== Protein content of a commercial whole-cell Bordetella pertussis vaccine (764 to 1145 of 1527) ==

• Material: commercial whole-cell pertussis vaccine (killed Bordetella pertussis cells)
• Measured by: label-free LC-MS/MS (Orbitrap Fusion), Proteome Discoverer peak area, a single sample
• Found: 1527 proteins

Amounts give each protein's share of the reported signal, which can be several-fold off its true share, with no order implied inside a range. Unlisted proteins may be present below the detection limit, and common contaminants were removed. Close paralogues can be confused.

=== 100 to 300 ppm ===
• apaG Protein ApaG [Q7VU61]
• aroE Shikimate dehydrogenase (NADP(+)) [Q7VUS1]
• atpH ATP synthase subunit delta [Q7VU47]
• bamB Outer membrane protein assembly factor BamB [Q7VWL3]
• bcr4 Tetratricopeptide repeat protein [Q79GQ5]
• betT High-affinity choline transport protein [Q7VZR1]
• bfrG Putative TonB-dependent receptor [Q7VUZ3]
• birA Putative biotin protein ligase [Q79H42]
• BP0101B Alpha/beta hydrolase [Q7W0L3]
• BP0102 Putative penicillin-binding protein [Q7W0L2]
• BP0117 Uncharacterized protein [Q7W0J8]
• BP0162 Putative membrane protein [Q7W0H0]
• BP0169 Putative exported protein [Q7W0G6]
• BP0181 Putative exported protein [Q7W0F6]
• BP0263 Probable ATP-binding component of ABC transporter [Q7W090]
• BP0319 UPF0301 protein BP0319 [Q7W046]
• BP0369 Putative endonuclease [Q7VSN5]
• BP0428 Putative GntR-family transcriptional regulator [Q7VSI9]
• BP0459 Putative membrane protein [Q7VSG6]
• BP0468 AsnC-family transcriptional regulator [Q7VSF7]
• BP0486 Putative exported protein [Q7VSE5]
• BP0498 LysR-family transcriptional regulator [Q7VSD5]
• BP0500 DUF3120 domain-containing protein [Q7VSD3]
• BP0502 Integrase [Q7VSD1]
• BP0541 Probable transcriptional regulator [Q7VS99]
• BP0571 Putative two-component sensor kinase [Q7VS72]
• BP0591 Oxidoreductase, medium chain [Q7VS58]
• BP0624 Putative substrate-CoA ligase [Q7VS29]
• BP0793 Putative lipoprotein [Q7VZU2]
• BP0813 Probable short-chain dehydrogenase [Q7VZS7]
• BP0816 Succinylglutamate desuccinylase/Aspartoacylase catalytic domain-containing protein [Q7VZS4]
• BP1005 DUF3141 domain-containing protein [Q7VZB4]
• BP1040 PhoH-like protein [Q7VZ87]
• BP1059 DUF3318 domain-containing protein [Q7VZ73]
• BP1127 Cell division protein ZapE [Q7VZ15]
• BP1145 Probable ATP-dependent helicase [Q7VZ04]
• BP1148 Laccase domain protein [Q7VZ01]
• BP1152 Putative exported protein [Q7VYZ7]
• BP1175 Putative exported protein [Q7VYX6]
• BP1194 GDP-mannose pyrophosphatase [Q7VYV9]
• BP1220 Putative phytoene synthase [Q7VYT7]
• BP1243 Segregation and condensation protein B [Q7VYR6]
• BP1290 DUF2384 domain-containing protein [Q7VYM8]
• BP1298 Lipoate--protein ligase [Q7VYM0]
• BP1301 Glutathione peroxidase [Q7VYL7]
• BP1304 Uncharacterized protein [Q7VYL5]
• BP1355 Probable LacI-family transcriptional regulator [Q7VYI2]
• BP1358 Putative exported protein [Q7VYI0]
• BP1434 Putative RNA methyltransferase [Q7VYB5]
• BP1437 Probable class-I glutamine amidotransferase [Q7VYB2]
• BP1443 Coenzyme Q-binding protein COQ10 START domain-containing protein [Q7VYA7]
• BP1445 Probable acyl-CoA dehydrogenase [Q7VYA5]
• BP1512 CENP-V/GFA domain-containing protein [Q7VY51]
• BP1536 MaoC-like domain-containing protein [Q7VY27]
• BP1563 Putative chromate reductase [Q7VY03]
• BP1565 Dodecin domain-containing protein [Q7VY02]
• BP1581 Putative oxidoreductase [Q7VXZ0]
• BP1593 dITP/XTP pyrophosphatase [Q7VXX8]
• BP1651 Putative TetR-family transcriptional regulator [Q7VXT4]
• BP1903 Putative membrane protein [Q7VXA1]
• BP2143 Putative sulfate transporter [Q7VWQ8]
• BP2144 Activator of Hsp90 ATPase homologue 1/2-like C-terminal domain-containing protein [Q7VWQ7]
• BP2233 Uncharacterized protein [Q7VWI6]
• BP2286 Putative transcriptional regulator (MarR family) [Q7VWG8]
• BP2291 Tartrate dehydrogenase [Q7VWG5]
• BP2299 Cupin type-2 domain-containing protein [Q7VWF8]
• BP2326 Putative polysaccharide deacetylase [Q7VWD4]
• BP2329 Putative transferase [Q7VWD1]
• BP2338 Putative transport protein [Q7VWC2]
• BP2373 THUMP domain-containing protein [Q7VW91]
• BP2395 Putative binding-protein-dependent transport permease [Q7VW71]
• BP2402 Acyl-CoA thioesterase [Q7VW65]
• BP2471 Replication-associated recombination protein A [Q7VW07]
• BP2493 Putative ATP-binding protein [Q7VVY8]
• BP2532 Fumarylacetoacetase-like C-terminal domain-containing protein [Q7VVV4]
• BP2636 Putative exported protein [Q7VVL8]
• BP2644 Putative glycerol-3-phosphate dehydrogenase [Q7VVL1]
• BP2722 Putative membrane transport ATPase [Q7VVE8]
• BP2759 Putative thiolase [Q7VVB8]
• BP2786 Xcc1710-like domain-containing protein [Q7VV99]
• BP2787 thioredoxin-dependent peroxiredoxin [Q7VV98]
• BP2806 Magnesium transporter MgtE [Q7VV80]
• BP2807 Putative thioesterase [Q7VV79]
• BP2863 Glyoxalase-like domain-containing protein [Q7VV42]
• BP2977 N-acetyltransferase domain-containing protein [Q7VUU6]
• BP2986 Putative integral membrane protein [Q7VUT8]
• BP3002 RNB domain-containing protein [Q7VUS3]
• BP3058 SAM-dependent methyltransferase [Q7VUM6]
• BP3063 Putative aminohydrolase [Q7VUM2]
• BP3116 Putative modification methylase [Q7VUH9]
• BP3128 Tetratricopeptide repeat protein [Q7VUG8]
• BP3143 Putative glycosyltransferase [Q7VUF3]
• BP3212 Methyltransferase type 11 domain-containing protein [Q7VUA6]
• BP3248 THIF-type NAD/FAD binding fold domain-containing protein [Q7VU75]
• BP3269 Putative monooxygenase [Q7VU59]
• BP3308 Putative acyl-CoA dehydrogenase [Q7VU27]
• BP3344 Proline-rich inner membrane protein [Q7VU02]
• BP3395 Putative ATP-dependent RNA helicase [Q7VTV8]
• BP3400 SnoaL-like domain-containing protein [Q7VTV3]
• BP3411 Putative Xaa-Pro aminopeptidase [Q7VTU6]
• BP3438 IclR family transcriptional regulator [Q7VTS3]
• BP3440 Putative exported protein [Q7VTS1]
• BP3452 GntR family transcriptional regulator [Q7VTR2]
• BP3482 Putative transcriptional regulator [Q7VTN7]
• BP3521 Putative membrane protein [Q7VTL0]
• BP3555 Putative acetyltransferase [Q7VTI3]
• BP3581 Putative ferredoxin--NADP reductase [Q7VTF9]
• BP3588 Acetylornithine deacetylase [Q7VTF2]
• BP3655 Penicillin-binding protein 1A [Q7VT95]
• BP3731 Uncharacterized protein [Q7VT26]
• BP3734 SCO1/SenC family protein [Q7VT23]
• BP3744 Cytochrome c oxidase subunit 2 [Q7VT13]
• BP3752 Transposase and inactivated derivatives [Q7VT05]
• BP3801 G domain-containing protein [Q7VSW8]
• BP3838 UbiE/COQ5 methyltransferase family protein [Q7VST5]
• bscC Putative type III secretion protein [Q79GR8]
• btr Transcriptional regulatory protein btr [Q08530]
• cbpA Curved DNA-binding protein [Q7VZB0]
• cysM Cysteine synthase [Q7VZF3]
• darP Dual-action ribosomal maturation protein DarP [Q7VUV5]
• dnaB Replicative DNA helicase [Q7VV94]
• dnaE DNA-directed DNA polymerase [Q7VWC8]
• dnaX DNA polymerase III subunit Tau [Q7VY14]
• dsbC Probable thiol:disulfide interchange protein DsbC [Q7VU58]
• fadD Long-chain-fatty-acid--CoA ligase [Q7VV75]
• fdx Ferredoxin, 2Fe-2S [Q7VXG6]
• fhaS Adhesin [Q7VVJ2]
• fur Ferric uptake regulation protein [P0A3E3]
• glnD Bifunctional uridylyltransferase/uridylyl-removing enzyme [Q7VYD2]
• glnQ Glutamine transport ATP-binding protein [Q7VXZ5]
• hemF Oxygen-dependent coproporphyrinogen-III oxidase [Q7VWE7]
• hflX GTPase HflX [Q7VWL7]
• hisC1 Histidinol-phosphate aminotransferase 1 [Q7VWL5]
• holB DNA polymerase III, delta' subunit [Q7VXD1]
• hscA Chaperone protein HscA homolog [Q7VXG7]
• ilvB Putative acetolactate synthase large subunit [Q7VZU8]
• ispD 2-C-methyl-D-erythritol 4-phosphate cytidylyltransferase [Q7VZN2]
• kdsB 3-deoxy-manno-octulosonate cytidylyltransferase [Q7VVB0]
• kdtA 3-deoxy-D-manno-octulosonic-acid transferase [Q79H43]
• kynB Kynurenine formamidase [Q7VYS5]
• ldcA Muramoyltetrapeptide carboxypeptidase [Q7VXP6]
• livF High-affinity branched-chain amino acid transport, ATP-binding protein [Q7VYP2]
• livG High-affinity branched-chain amino acid transport, ATP-binding protein [Q7VYP1]
• lnt Putative apolipoprotein N-acyltransferase [P61034]
• lolA Outer-membrane lipoprotein carrier protein [Q7VW06]
• lolD Lipoprotein-releasing system ATP-binding protein LolD [Q7VZ31]
• lpxA Acyl-[acyl-carrier-protein]--UDP-N-acetylglucosamine O-acyltransferase [Q7VYB8]
• mutS DNA mismatch repair protein MutS [Q7VY01]
• nagZ Beta-hexosaminidase [Q7VWV8]
• nth Endonuclease III [Q7VTG2]
• omlA Outer membrane protein assembly factor BamE [Q79GM4]
• parB Probable chromosome partitioning protein ParB [Q7W0S6]
• pdxA 4-hydroxythreonine-4-phosphate dehydrogenase [Q7VV96]
• phoB Phosphate regulon transcriptional regulatory protein [Q7W0H2]
• pntaA NAD(P) transhydrogenase, subunit alpha part 1 [Q7VV14]
• prfA Peptide chain release factor 1 [Q7W023]
• proB Glutamate 5-kinase [Q7VZX7]
• psd Phosphatidylserine decarboxylase proenzyme [Q7VYM4]
• pth Peptidyl-tRNA hydrolase [Q7VUH3]
• rfbC dTDP-4-dehydrorhamnose 3,5-epimerase [Q7W0K7]
• rlmJ Ribosomal RNA large subunit methyltransferase J [Q7VXM1]
• rpsM Small ribosomal subunit protein uS13 [Q7VTA8]
• rpsU Small ribosomal subunit protein bS21 [Q7VWM3]
• rsmG Ribosomal RNA small subunit methyltransferase G [Q7W0S9]
• rsmI Ribosomal RNA small subunit methyltransferase I [Q7VSL7]
• ruvA Holliday junction branch migration complex subunit RuvA [Q7VTT9]
• serA D-3-phosphoglycerate dehydrogenase [Q7W0H7]
• smpB SsrA-binding protein [Q7VYA8]
• srpH Serine acetyltransferase [Q7VX48]
• surA Chaperone SurA [Q7VU12]
• surE 5'-nucleotidase SurE [Q7VXN2]
• tgt Queuine tRNA-ribosyltransferase [Q7VZ82]
• trkA Trk system potassium uptake protein [Q7VS70]
• ubiG Ubiquinone biosynthesis O-methyltransferase [Q7VZG7]
• ung Uracil-DNA glycosylase [Q7VUM8]
• uvrB UvrABC system protein B [Q7VXH4]
• waaF Heptosyltransferase II [Q79GN5]

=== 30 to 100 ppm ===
• accD Acetyl-coenzyme A carboxylase carboxyl transferase subunit beta [Q7VTE9]
• acrB Acriflavine resistance protein B [Q7VZD3]
• amiC N-acetylmuramoyl-L-alanine amidase [Q7W0A4]
• aroA 3-phosphoshikimate 1-carboxyvinyltransferase [P12421]
• astE Putative succinylglutamate desuccinylase [Q7VYX5]
• bhuS Putative hemin transport protein [Q7VSQ5]
• bioA Adenosylmethionine-8-amino-7-oxononanoate aminotransferase [Q7VWP0]
• bopD Putative outer protein D [Q79GQ3]
• BP0035 D,D-heptose 1,7-bisphosphate phosphatase [Q7W0Q4]
• BP0036 Probable acyltransferase [Q7W0Q3]
• BP0064 DJ-1/PfpI domain-containing protein [Q7W0N4]
• BP0100 Probable ATP-binding component of ABC transporter [Q7W0L5]
• BP0184 Putative exported protein [Q7W0F3]
• BP0189 Uncharacterized protein [Q7W0E9]
• BP0207 Putative aldehyde dehydrogenase [Q7W0D6]
• BP0208 Putative oxidoreductase [Q7W0D5]
• BP0220 Probable transcriptional regulator [Q7W0C5]
• BP0241 AAA+ ATPase domain-containing protein [Q7W0A8]
• BP0300 Putative esterase [Q7W062]
• BP0320 Putative pre-16S rRNA nuclease [Q7W045]
• BP0334 Putative exported protein [Q7W032]
• BP0386 Putative thioredoxin [Q7VSM0]
• BP0469 Putative membrane protein [Q7VSF6]
• BP0519 Probable glutathione S-transferase [Q7VSB6]
• BP0533 Probable transcriptional regulator [Q7VSA4]
• BP0562 Putative exported protein [Q7VS80]
• BP0617 TetR-family transcriptional regulator [Q7VS35]
• BP0625 Probable acyl-CoA dehydrogenase [Q7VS28]
• BP0710 Putative endonuclease/exonuclease/phosphatase family protein [Q7W000]
• BP0727 Probable transcriptional regulator [Q7VZY9]
• BP0776 Probable GntR-family transcriptional regulator [Q7VZV5]
• BP0806 Methylaspartate ammonia-lyase [Q7VZT1]
• BP0901 Putative oxidoreductase [Q7VZK1]
• BP1006 Probable glutathione S-transferase [Q7VZB3]
• BP1016 Putative exported protein [Q7VZA6]
• BP1036 Putative aldo/keto reductase [Q7VZ90]
• BP1056 Putative membrane protein [Q7VZ76]
• BP1062 Probable aminotransferase [Q7VZ70]
• BP1091 Probable two-component response regulator [Q7VZ46]
• BP1092 Probable two-component histidine kinase [Q7VZ45]
• BP1203 UPF0261 protein BP1203 [Q7VYV4]
• BP1204 TIM-barrel domain-containing protein [Q7VYV3]
• BP1219 Putative phytoene synthase [Q7VYT8]
• BP1239 Cupin domain-containing protein [Q7VYS0]
• BP1257 Putative membrane protein [Q7VYQ3]
• BP1299 Putative acetyltransferase [Q7VYL9]
• BP1307 Putative bacterioferritin comigratory protein [Q7VYL2]
• BP1426 Zinc metalloprotease [Q7VYC3]
• BP1471 Molecular chaperone [Q7VY83]
• BP1528 Threonylcarbamoyl-AMP synthase [Q7VY35]
• BP1529 Putative extracellular solute-binding protein [Q7VY34]
• BP1556 YrdC-like domain-containing protein [Q7VY08]
• BP1601 Quercetin 2,3-dioxygenase [Q7VXX1]
• BP1699 Haloacid dehalogenase-like hydrolase [Q7VXP8]
• BP1745 Putative exported protein [Q7VXL0]
• BP1805 FeS assembly protein IscX [Q7VXG5]
• BP1898 Putative membrane protein [Q7VXA6]
• BP1901 Probable methyltransferase [Q7VXA3]
• BP2012 DUF2863 family protein [Q7VX14]
• BP2039 Putative amidase [Q7VWZ2]
• BP2062 Putative malonyl-CoA decarboxylase [Q7VWX2]
• BP2141 Putative exported protein [Q7VWR0]
• BP2156 Flavodoxin-like fold domain-containing protein [Q7VWP7]
• BP2197 Putative membrane protein [Q7VWL2]
• BP2210 Putative amino acid dehydrogenase subunit [Q7VWK3]
• BP2219 Putative cell surface protein [Q7VWJ6]
• BP2225 Putative phospholipase [Q7VWJ3]
• BP2269 Putative xanthine/uracil family permease [Q79GP0]
• BP2280 Putative sulfurtransferase [Q7VWH3]
• BP2301 Putative amidohydrolase [Q7VWF6]
• BP2317 Putative ribonuclease [Q7VWE2]
• BP2325 Putative transferase [Q7VWD5]
• BP2341 Conserved hypothetical lipoprotein [Q7VWB9]
• BP2391 Putative aminopeptidase [Q7VW74]
• BP2399 Putative transcriptional regulator [Q7VW67]
• BP2446 Large ribosomal RNA subunit accumulation protein YceD [Q7VW26]
• BP2506 DNA repair protein RecN [Q7VVX5]
• BP2520 Putative LysR-family regulatory protein [Q7VVW5]
• BP2583 Methyltransferase domain-containing protein [Q7VVQ8]
• BP2589 Putative DNA-binding protein [Q7VVQ5]
• BP2651 NRDE family protein [Q7VVK6]
• BP2652 Putative exported protein [Q7VVK5]
• BP2713 Putative hydrolase [Q7VVF6]
• BP2720 Putative TetR-family transcriptional regulator [Q7VVE9]
• BP2726 Putative oxidoreductase [Q7VVE5]
• BP2789 4-hydroxythreonine-4-phosphate dehydrogenase [Q7VV96]
• BP2864 Putative alcohol dehydrogenase [Q7VV41]
• BP2888 Putative integral membrane protein [Q7VV22]
• BP2889 Putative c'cytochrome [Q7VV21]
• BP2910 Putative hydrolase [Q7VV03]
• BP2948 Riboflavin biosynthesis protein RibD [Q7VUX0]
• BP2949 Isochorismatase-like domain-containing protein [Q7VUW9]
• BP2959 Putative integral membrane protein [Q7VUW1]
• BP2999 Thioredoxin [Q7VUS6]
• BP3001 Esterase [Q7VUS4]
• BP3090 Cobalamin adenosyltransferase [Q7VUJ7]
• BP3092 Putative phospholipase D protein [Q7VUJ6]
• BP3117 Putative restriction endonuclease [Q7VUH8]
• BP3137 Putative two-component system sensor protein [Q7VUF9]
• BP3138 Putative two-component system response regulator [Q7VUF8]
• BP3144 Putative glycosyltransferase [Q7VUF2]
• BP3145 Putative glycosyltransferase [Q7VUF1]
• BP3275 Putative oxidoreductase [Q7VU54]
• BP3295 Putative peptidase [Q7VU38]
• BP3320 Cysteine dioxygenase [Q7VU20]
• BP3326 Putative inner membrane protein [Q7VU16]
• BP3328 Aminoglycoside phosphotransferase domain-containing protein [Q7VU14]
• BP3339 Putative ABC transport ATP-binding subunit [Q7VU07]
• BP3394 Thioredoxin domain-containing protein [Q7VTV9]
• BP3413 Putative monooxygenase [Q7VTU4]
• BP3489 CinA C-terminal domain-containing protein [Q7VTN0]
• BP3507 Diguanylate cyclase DosC [Q7VTL8]
• BP3535 Sensor kinase protein [Q7VTK1]
• BP3556 Bacteriophage-related DNA polymerase [Q7VTI2]
• BP3579 Putative ferredoxin [Q7VTG1]
• BP3586 Mlc titration factor A [Q7VTF4]
• BP3606 Putative potassium channel protein [Q7VTD8]
• BP3651 Putative membrane protein [Q7VT99]
• BP3658 Deoxyguanosinetriphosphate triphosphohydrolase-like protein [Q7VT92]
• BP3685 Putative aminotransferase [Q7VT67]
• BP3727 Putative glycosyl transferases [Q7VT30]
• BP3758 Putative membrane protein [Q7VSZ9]
• BP3776 MttA/Hcf106 family protein [Q7VSY3]
• BP3800 Putative membrane protein [Q7VSW9]
• BP3822 Segregation and condensation protein A [Q7VSV0]
• BP3865 Putative response regulator protein [Q7VSR3]
• bplE Probable glycosyl transferase [Q7W0M0]
• bplH Putative glycosyl transferase [Q79H50]
• bscE Uncharacterized protein [Q79GP4]
• cca CCA-adding enzyme [Q7U358]
• coaE Dephospho-CoA kinase [Q7VSV5]
• cya Bifunctional hemolysin/adenylate cyclase [P0DKX7]
• cysD Sulfate adenylyltransferase [Q7VZE4]
• cysG Siroheme synthase [Q7VZ77]
• dapE Succinyl-diaminopimelate desuccinylase [Q7VXJ5]
• degQ Protease [Q7W077]
• dnaA Chromosomal replication initiator protein DnaA [Q7VSE0]
• dnaQ DNA polymerase III, epsilon chain [Q7VSK5]
• dusA tRNA-dihydrouridine(20/20a) synthase [Q7VZ52]
• ectA L-2,4-diaminobutyric acid acetyltransferase [Q7VWK0]
• erpA Putative iron-sulfur cluster insertion protein ErpA [Q7VUW2]
• fhaL Adhesin [Q7VV06]
• fimB Chaperone protein FimB/FhaD [P33409]
• ftsY Signal recognition particle receptor FtsY [Q7VTP2]
• garK Glycerate kinase [Q7VU10]
• gpmB Probable phosphoglycerate mutase 2 [Q7VY96]
• greA Transcription elongation factor GreA [Q79GP1]
• grp Glutamate uptake regulatory protein [Q7VUR8]
• gst Glutathione S-transferase [Q7VXS4]
• hfq RNA-binding protein Hfq [Q7VWL6]
• holA Putative DNA polymerase III, delta subunit [Q7VWY9]
• hrcA Heat-inducible transcription repressor HrcA [Q7VVX7]
• idnO Gluconate 5-dehydrogenase [Q7VSG1]
• iscS Cysteine desulfurase IscS [Q7VXH1]
• kynA Tryptophan 2,3-dioxygenase [Q7VYS6]
• lep Signal peptidase I [Q79GN3]
• lexA LexA repressor [Q7VRY0]
• lptA Lipopolysaccharide export system protein LptA [Q7W010]
• lpxC UDP-3-O-acyl-N-acetylglucosamine deacetylase [Q7VUQ9]
• lrp Leucine-responsive regulatory protein [Q7VRX6]
• metN Methionine import ATP-binding protein MetN [Q7VV72]
• metXS Homoserine O-succinyltransferase [Q7W0P6]
• miaB tRNA-2-methylthio-N(6)-dimethylallyladenosine synthase [Q7VZ86]
• minC Probable septum site-determining protein MinC [Q7VU93]
• mnmE tRNA modification GTPase MnmE [Q7VSR5]
• mnmG tRNA uridine 5-carboxymethylaminomethyl modification enzyme MnmG [Q7W0T0]
• moaE Molybdopterin converting factor [Q7VVG0]
• modB Molybdate-binding periplasmic protein [Q7VUJ3]
• murA UDP-N-acetylglucosamine 1-carboxyvinyltransferase [Q7VSZ3]
• murG UDP-N-acetylglucosamine--N-acetylmuramyl-(pentapeptide) pyrophosphoryl-undecaprenol N-acetylglucosamine transferase [Q7VUQ3]
• nadD Probable nicotinate-nucleotide adenylyltransferase [Q7VWE6]
• ndk Nucleoside diphosphate kinase [Q7VWK7]
• nrdR Transcriptional repressor NrdR [Q7VUW8]
• nspC Carboxynorspermidine/carboxyspermidine decarboxylase [Q7VZY7]
• nuoL NADH-ubiquinone oxidoreductase, chain L [Q7VZP4]
• paaG Probable enoyl-CoA hydratase [Q7VVI5]
• paaK Phenylacetate-coenzyme A ligase [Q7VVI7]
• paaX Phenylacetic acid degradation operon negative regulatory protein [Q7VVH9]
• pdhA Putative pyruvate dehydrogenase E1 component, alpha subunit [Q7VS25]
• pdxK Pyridoxine/pyridoxal/pyridoxamine kinase [Q7VYK4]
• ppiD Peptidylprolyl isomerase [Q7VXL9]
• prpC Citrate synthase [Q7VW96]
• pstB Phosphate import ATP-binding protein PstB [Q7VZ66]
• ptlH Type IV secretion system protein PtlH [Q7VSX3]
• ptxB Pertussis toxin subunit 2 [P04978]
• radA DNA repair protein RadA [Q7VYT2]
• rdgC Recombination-associated protein RdgC [Q7VVS6]
• recG ATP-dependent DNA helicase RecG [Q7VXW4]
• recR Recombination protein RecR [Q7VY12]
• rfaC Probable heptosyltransferase [Q79H44]
• rfbB dTDP-glucose 4,6-dehydratase [Q7W0K5]
• rfbD dTDP-4-dehydrorhamnose reductase [Q7W0K6]
• rimM Ribosome maturation factor RimM [Q7VXD7]
• rplL Large ribosomal subunit protein bL12 [Q7W0S0]
• rplR Large ribosomal subunit protein uL18 [Q7VTB5]
• rpmE2 Large ribosomal subunit protein bL31B [Q7VYS7]
• sdaA L-serine dehydratase 1 [Q7VYQ2]
• thiE Thiamine-phosphate synthase [Q7W049]
• thiF Adenylyltransferase [Q7VS40]
• trmL tRNA (cytidine(34)-2'-O)-methyltransferase [Q7VS48]
• truB tRNA pseudouridine synthase B [P65852]
• ubiX Flavin prenyltransferase UbiX [Q7W020]
• ugpC sn-glycerol-3-phosphate import ATP-binding protein UgpC [Q7VYN2]
• uppS Isoprenyl transferase [Q7VYC6]
• zapD Cell division protein ZapD [P67690]